**Protein changes in muscle stem cells from old versus young mice**

Muscle stem cells (satellite cells) were sorted from mouse hindlimb muscles as alpha7-integrin positive, lineage-negative cells, and profiled by label-free data-independent acquisition. Cells from old mice were compared with cells from young mice. With age, satellite cells lose part of their ability to stay quiescent and to regenerate muscle.

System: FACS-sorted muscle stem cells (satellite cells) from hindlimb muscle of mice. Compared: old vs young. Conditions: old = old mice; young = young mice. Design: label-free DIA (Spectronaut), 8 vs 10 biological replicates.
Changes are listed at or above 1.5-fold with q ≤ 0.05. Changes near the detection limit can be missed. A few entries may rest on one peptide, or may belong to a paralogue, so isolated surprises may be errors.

Of 5379 proteins tested, 9 were higher and 10 lower in “old” than in “young”.

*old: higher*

| gene name | protein | fold change | same direction in |
| --- | --- | --- | --- |
| Bdh1 | D-beta-hydroxybutyrate dehydrogenase, mitochondrial | 3.6× | 8/8 |
| Xdh | Xanthine dehydrogenase/oxidase | 3.4× | 8/8 |
| Sncg | Gamma-synuclein | 3.4× | 8/8 |
| Fth1 | Ferritin heavy chain | 2.9× | 8/8 |
| Adh1 | Alcohol dehydrogenase 1 | 2.7× | 8/8 |
| Aldh3a1 | Aldehyde dehydrogenase, dimeric NADP-preferring | 2.5× | 8/8 |
| Ftl1 | Ferritin light chain 1 | 2.5× | 8/8 |
| Tgm2 | Protein-glutamine gamma-glutamyltransferase 2 | 2.3× | 8/8 |
| H2-D1 | H-2 class I histocompatibility antigen, D-B alpha chain | 1.9× | 8/8 |

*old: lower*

| gene | protein | fold change | same direction in |
| --- | --- | --- | --- |
| H1-5 | Histone H1.5 | 3.8× | 8/8 |
| Ace | Angiotensin-converting enzyme | 3× | 8/8 |
| Shmt1 | Serine hydroxymethyltransferase, cytosolic | 2.8× | 8/8 |
| Glipr2 | Golgi-associated plant pathogenesis-related protein 1 | 2.4× | 8/8 |
| Lamb1 | Laminin subunit beta-1 | 2.4× | 8/8 |
| Calcr | Calcitonin receptor | 2.1× | 8/8 |
| Pdlim4 | PDZ and LIM domain protein 4 | 2× | 8/8 |
| Lama2 | Laminin subunit alpha-2 | 1.9× | 8/8 |
| Sgcd | Delta-sarcoglycan | 1.9× | 8/8 |
| Fasn | Fatty acid synthase | 1.9× | 8/8 |

Both ferritin chains and the MHC class I heavy chain H2-D1 are higher in old cells. The quiescence-associated calcitonin receptor is lower, as are the basal-lamina components laminin alpha-2 and beta-1. Sorted populations can carry a small share of other cell types, so single changes in proteins typical of other lineages should be read with care.